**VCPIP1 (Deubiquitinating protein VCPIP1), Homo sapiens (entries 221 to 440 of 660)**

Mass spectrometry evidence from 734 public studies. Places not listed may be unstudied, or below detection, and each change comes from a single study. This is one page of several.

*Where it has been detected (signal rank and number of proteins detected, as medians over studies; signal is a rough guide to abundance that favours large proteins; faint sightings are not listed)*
- esophagus	#2500 of 6000 (1 study)
- glioma stem cells	#3000 of 8500 (2 studies, 1800 to 4100)
- kidney tubulointerstitium	#2600 of 6800 (1 study)
- low-grade serous ovarian cancer cells	#1900 of 3400 (1 study)
- U-87 MG cells	#2900 of 7900 (2 studies, 2100 to 3600)
- cancer cell lines	#2700 of 6900 (2 studies, 1900 to 3500)
- exocrine pancreas parenchyma	#2500 of 5900 (1 study)
- medulloblastoma	#2900 of 7700 (2 studies)
- lymphoma cell lines	#3100 of 9100 (1 study)
- SCaBER cells	#2400 of 5400 (1 study)
- SUM159PT cells	#2600 of 6000 (4 studies, 2200 to 3400)
- A549 cells (Homo sapiens with Severe acute respiratory syndrome coronavirus 2)	#2600 of 6000 (2 studies, 2300 to 2800)
- aortic smooth muscle cells	#2400 of 5300 (1 study)
- cancer-associated fibroblasts	#2700 of 6700 (2 studies, 2100 to 3300)
- SK-N-BE(2) cells (Homo sapiens with Human alphaherpesvirus 3)	#2500 of 5600 (1 study)
- perirhinal cortex	#2300 of 4900 (1 study)
- ERα-CALUX cells	#2300 of 4700 (1 study)
- BT40 cells	#2300 of 4600 (1 study)
- MCF-7 cells	#2700 of 6600 (17 studies, middle half 2200 to 3200)
- K562 cells	#2700 of 6500 (18 studies, middle half 2100 to 3400)
- U2OS cells	#2800 of 6700 (12 studies, middle half 2500 to 3500)
- skin-derived mast cells	#2200 of 4100 (1 study)
- bone marrow plasma cells	#2400 of 4900 (2 studies, 2200 to 2600)
- OECM-1 cells	#2800 of 6700 (1 study)
- T cells	#2300 of 4800 (4 studies, 1800 to 3100)
- prostate cancer cells	#2600 of 5800 (2 studies, 940 to 4200)
- skin tumor	#2700 of 6500 (1 study)
- skeletal muscle fibers	#1700 of 2400 (1 study)
- Merkel cell carcinoma xenograft tumor (Homo sapiens with Mus musculus)	#3500 of 11000 (1 study)
- sperm	#2800 of 6800 (2 studies, 2100 to 3500)
- iPSC-derived cardiomyocytes	#2800 of 6500 (3 studies, 2800 to 4300)
- fibroblasts (Homo sapiens with Human betaherpesvirus 5)	#2800 of 6900 (1 study)
- cultured cancer cells	#3100 of 8300 (1 study)
- temporal cortex	#2400 of 4800 (2 studies)
- 22Rv1 cells	#2700 of 6000 (4 studies, 2000 to 3900)
- VL-17A cells	#2700 of 6100 (1 study)
- HT-29 cells	#3100 of 8300 (4 studies, 1700 to 3700)
- MM.1S cells	#2900 of 6800 (5 studies, 1000 to 3500)
- blood neutrophils	#2300 of 4300 (5 studies, 2000 to 2600)
- embryonic stem cells	#3100 of 8100 (4 studies, 1900 to 4500)
- articular chondrocytes	#3000 of 7200 (1 study)
- A549 cells	#2900 of 6900 (21 studies, middle half 2500 to 3500)
- H441 cells	#3100 of 7700 (2 studies, 2900 to 3200)
- EBC-1 cells	#2900 of 7100 (1 study)
- MDA-MB-231 cells	#2700 of 5900 (19 studies, middle half 2100 to 3200)
- dermal microvascular endothelial cells	#2900 of 6700 (2 studies, 1400 to 4400)
- DLD-1 cells	#3100 of 7800 (4 studies, 2300 to 4600)
- colorectal cancer organoids	#2800 of 6300 (2 studies, 1700 to 3900)
- brain	#2700 of 5700 (2 studies, 2400 to 3000)
- MelJuSo cells	#2900 of 6700 (1 study)
- A431/CCKBR cells	#2100 of 3500 (1 study)
- CD8+ CAR-T cells	#2900 of 6400 (1 study)
- SK-N-SH cells (Homo sapiens with Severe acute respiratory syndrome coronavirus 2)	#2400 of 4600 (1 study)
- pancreatic islets	#2700 of 5800 (2 studies, 1400 to 4000)
- intermediate monocytes	#2300 of 4100 (1 study)
- SaOS-2 cells	#2600 of 5400 (2 studies, 2600 to 2700)
- liver spheroids	#2800 of 5900 (1 study)
- DU145 cells	#2800 of 6200 (2 studies, 2700 to 3000)
- lung adenocarcinoma cells	#3000 of 7100 (2 studies, 2100 to 4000)
- CHME3 cells	#2200 of 3800 (1 study)
- macrophages	#2300 of 3900 (1 study)
- pancreatic stroma	#2700 of 5300 (1 study)
- DKFZ-BT40 cells	#2700 of 5600 (1 study)
- HaCaT cells (Homo sapiens with Human alphaherpesvirus 1)	#2800 of 5800 (1 study)
- germinal vesicle oocytes	#2800 of 6000 (1 study)
- SK-OV-3 cells	#2400 of 4400 (2 studies, 2300 to 2500)
- adrenal gland	#3000 of 6900 (2 studies, 2800 to 3200)
- A549-ACE2 cells (Homo sapiens with Severe acute respiratory syndrome-related coronavirus)	#2500 of 4800 (1 study)
- SK-BR-3 cells	#2800 of 5700 (2 studies, 2300 to 3300)
- neutrophils	#2400 of 4100 (2 studies, 2000 to 2700)
- pancreatic cancer cells	#3100 of 7000 (2 studies, 2500 to 3700)
- lung	#2800 of 5800 (5 studies, 2100 to 3900)
- Huh7 cells (Homo sapiens with MERS coronavirus)	#3100 of 6900 (1 study)
- bone marrow stromal stem cells	#2200 of 3700 (1 study)
- T2 cells	#2500 of 4700 (1 study)
- HBEC3-KT cells	#2500 of 4600 (1 study)
- HEK293 cells	#3100 of 7100 (24 studies, middle half 2300 to 4000)
- A1847 cells	#2500 of 4400 (1 study)
- iPSC-derived astrocytes	#3100 of 6900 (3 studies, 2800 to 3200)
- occipital cortex	#2300 of 3800 (1 study)
- mature monocyte-derived dendritic cells	#2300 of 3800 (1 study)
- retinal pigment epithelium	#3200 of 7100 (1 study)
- colon cancer cells	#2900 of 6100 (1 study)
- ABC-1 cells	#2200 of 3300 (1 study)
- Huh7 cells (Homo sapiens with SARS coronavirus)	#3000 of 6500 (1 study)
- bronchoalveolar lavage fluid	#2600 of 4600 (1 study)
- pericytes	#3000 of 6500 (1 study)
- DKFZ-BT66 cells	#2900 of 5700 (1 study)
- Hep3B2.1-7 cells	#3100 of 6600 (1 study)
- AC16 cells (Homo sapiens with Severe acute respiratory syndrome coronavirus 2)	#2500 of 4400 (1 study)
- head and neck squamous cell carcinoma tumor	#3700 of 9200 (1 study)
- MCF10A cells	#3200 of 7200 (5 studies, 1900 to 3900)
- Ewing sarcoma xenograft tumors (Homo sapiens with Mus musculus)	#2900 of 5600 (1 study)
- substantia nigra	#2700 of 5000 (2 studies, 2200 to 3300)
- WM239A cells	#3200 of 7200 (1 study)
- glioblastoma cells	#3300 of 7200 (3 studies, 1800 to 3500)
- SW480 cells	#3300 of 7400 (6 studies, 1100 to 4000)
- liver metastasis	#3200 of 7000 (1 study)
- H460 cells	#3100 of 6500 (1 study)
- A549 cells (Homo sapiens with Human adenovirus C serotype 5)	#2900 of 5600 (1 study)
- pluripotent stem cell-derived neurons	#2500 of 4100 (1 study)
- HFF-1 cells	#3300 of 7200 (2 studies, 3200 to 3400)
- Burkitt lymphoma tumor	#2700 of 4900 (1 study)
- lung tumor	#2900 of 5700 (2 studies, 2600 to 3300)
- LPS141 cells	#3200 of 6600 (1 study)
- MEG-01 cells	#3300 of 7300 (2 studies, 3300 to 3400)
- BE(2)-C cells	#3400 of 7400 (1 study)
- coronary artery smooth muscle cells	#2500 of 4000 (1 study)
- Jurkat cells	#3400 of 7500 (9 studies, middle half 2000 to 4000)
- skin	#2900 of 5300 (2 studies, 2300 to 3500)
- blood outgrowth endothelial cells	#3600 of 8300 (1 study)
- colon organoids	#2900 of 5400 (2 studies, 1700 to 4100)
- cholangiocytes	#3400 of 7500 (1 study)
- dermal lymphatic endothelial cells	#2700 of 4600 (1 study)
- pancreatic stellate cells	#2600 of 4200 (1 study)
- organotypic epidermis	#3200 of 6700 (1 study)
- pericytes (Homo sapiens with Human immunodeficiency virus 1 with Severe acute respiratory syndrome coronavirus 2)	#3200 of 6500 (1 study)
- liver endothelial cells	#3700 of 8400 (1 study)
- SH-SY5Y cells	#3500 of 7500 (11 studies, middle half 3100 to 3900)
- ALL-SIL cells	#2300 of 3300 (1 study)
- SNU-387 cells	#3200 of 6300 (2 studies, 2200 to 4200)
- high-grade glioma	#2700 of 4600 (1 study)
- Huh1 cells	#3100 of 5900 (2 studies, 2400 to 3700)
- AML cells	#3100 of 5800 (4 studies, 650 to 4000)
- HUVEC	#3500 of 7500 (4 studies, 3300 to 3900)
- keratinocytes	#2700 of 4600 (2 studies, 2600 to 2800)
- breast tumor	#2800 of 4700 (4 studies, 1700 to 3700)
- peripheral blood leukemia cells	#3000 of 5700 (2 studies, 2800 to 3300)
- lung endothelial cells	#3700 of 8500 (1 study)
- meibomian gland carcinoma cells	#2500 of 3800 (1 study)
- MFM223 and MDA-MB-231 cells	#3400 of 6900 (1 study)
- myoblasts	#2400 of 3400 (1 study)
- PSN1 cells	#3800 of 8900 (1 study)
- exocrine pancreas	#3100 of 5800 (2 studies, 2900 to 3300)
- MD55A3 cells	#3600 of 7700 (1 study)
- trophoblast stem cells	#2900 of 5200 (2 studies, 1900 to 4000)
- mobilized peripheral blood CD34+ cells	#3700 of 8300 (1 study)
- brainstem	#2600 of 4000 (1 study)
- pericytes (Homo sapiens with Severe acute respiratory syndrome coronavirus 2)	#3300 of 6500 (1 study)
- breast	#3300 of 6600 (2 studies, 2600 to 4100)
- cardiac endothelial cells	#3800 of 8400 (1 study)
- kidney endothelial cells	#3800 of 8500 (1 study)
- leukemic stem/progenitor cells	#3600 of 7800 (1 study)
- N/TERT keratinocytes	#2800 of 4700 (1 study)
- iPSC-derived cardiac cells	#3400 of 6800 (1 study)
- tonsil	#2900 of 5000 (1 study)
- Huh7 cells	#3600 of 7500 (8 studies, middle half 2900 to 4400)
- PANC-1 cells	#3500 of 7200 (4 studies, 2400 to 4100)
- A431 cells	#3700 of 8000 (2 studies, 3100 to 4300)
- mature monocyte-derived dendritic cells (Homo sapiens with human herpesvirus 2)	#2600 of 3800 (1 study)
- WaGa cells (Homo sapiens with Merkel cell polyomavirus)	#2700 of 4200 (1 study)
- BJ-5ta cells	#3300 of 6400 (1 study)
- NLF cells	#2500 of 3600 (1 study)
- skull bone marrow	#2700 of 4300 (1 study)
- SK-MEL-147 cells	#3700 of 8000 (1 study)
- monocyte-derived mature dendritic cells	#2600 of 3900 (1 study)
- aortic endothelial cells	#3900 of 8600 (1 study)
- dermal fibroblasts	#3200 of 5800 (6 studies, 2400 to 3800)
- HEK293T cells	#3300 of 6300 (23 studies, middle half 2600 to 4000)
- HMC3 cells	#3800 of 8200 (1 study)
- pluripotent stem cells	#3200 of 5600 (1 study)
- induced pluripotent stem cells	#3700 of 7800 (12 studies, middle half 3000 to 4100)
- brain endothelial cells	#3900 of 8500 (1 study)
- lentoid bodies	#4000 of 8700 (1 study)
- AC16 cells	#3400 of 6500 (2 studies)
- trophectoderm-like cells	#3900 of 8600 (1 study)
- frontal cortex	#3100 of 5100 (2 studies, 2000 to 4100)
- HFF-1 cells (Homo sapiens with Human betaherpesvirus 5)	#3100 of 5100 (1 study)
- intestinal organoid monolayers (Homo sapiens with microbial community)	#3400 of 6300 (1 study)
- KURAMOCHI cells	#3100 of 5100 (1 study)
- temporal lobe	#2600 of 3800 (1 study)
- cerebral organoids	#3600 of 7200 (4 studies, 1700 to 4300)
- MIA PaCa-2 cells	#3500 of 6500 (6 studies, 2000 to 4200)
- kidney	#3200 of 5400 (2 studies, 3100 to 3300)
- oral squamous cell carcinoma	#2900 of 4600 (1 study)
- A673 cells	#3300 of 5900 (2 studies, 2800 to 3900)
- pelvis	#3200 of 5400 (1 study)
- AML blasts	#3300 of 5800 (2 studies)
- colon mucosa	#3100 of 4900 (1 study)
- Capan-2 cells	#3100 of 4900 (1 study)
- patient-derived tumoroids	#3600 of 6600 (1 study)
- HepG2 cells	#3900 of 7800 (11 studies, middle half 2600 to 4000)
- ovarian tumor	#3700 of 7300 (3 studies, 3000 to 4500)
- differentiated neural progenitor cells	#3400 of 5900 (1 study)
- endothelial cells	#2900 of 4300 (1 study)
- OVCAR-3 cells	#4100 of 8700 (2 studies, 3200 to 4900)
- CaOV3 cells	#3100 of 5000 (1 study)
- HPAF-II cells	#3100 of 4900 (1 study)
- monocyte-derived macrophages	#3400 of 5800 (4 studies, 2100 to 4400)
- RPMI-8226 cells	#3500 of 6200 (2 studies, 3000 to 3900)
- HLE-B3 cells	#3000 of 4600 (1 study)
- HAP1 cells	#3700 of 7100 (10 studies, middle half 2600 to 4200)
- cervical squamous cell carcinoma cells	#3500 of 6300 (1 study)
- prostate cancer organoids	#3800 of 7100 (1 study)
- colorectal tumor	#4000 of 8000 (2 studies, 4000 to 4100)
- LX-2 cells	#3800 of 7300 (2 studies, 3700 to 4000)
- iPSC-derived endothelial cells	#3700 of 6700 (1 study)
- liver	#3200 of 5000 (8 studies, middle half 3000 to 3400)
- endothelial colony forming cells	#4200 of 8300 (1 study)
- KCNR cells	#4300 of 8700 (1 study)
- bladder cancer cell lines	#3200 of 4900 (1 study)
- transplanted colon organoids	#3800 of 6700 (1 study)
- HUVEC-CS cells	#3600 of 5900 (1 study)
- neurons	#3500 of 5800 (1 study)
- colon goblet cells	#3800 of 6800 (1 study)
- HMy2.C1R cells	#4100 of 7700 (1 study)
- left ventricle	#3500 of 5600 (2 studies, 3400 to 3600)
- NCI-H2030 cells	#3500 of 5600 (2 studies, 3200 to 3800)
- brain microvascular endothelial cells	#3400 of 5300 (3 studies, 2600 to 4300)
- right atrium	#3400 of 5200 (2 studies, 3300 to 3500)
- kidney cortex	#3700 of 6200 (1 study)
- microglia	#4000 of 7200 (1 study)
- SK-N-BE(2) cells	#3800 of 6600 (2 studies, 3100 to 4600)
- double-positive cells	#3600 of 5800 (1 study)
- vertebra	#3600 of 5700 (1 study)
- MAST109 cells	#4400 of 8700 (1 study)
- skin organoid epidermis	#4000 of 7100 (1 study)
- OV81.2 cells	#4100 of 7200 (1 study)
- H4 cells	#3400 of 5100 (1 study)
- hepatocytes	#3500 of 5200 (1 study)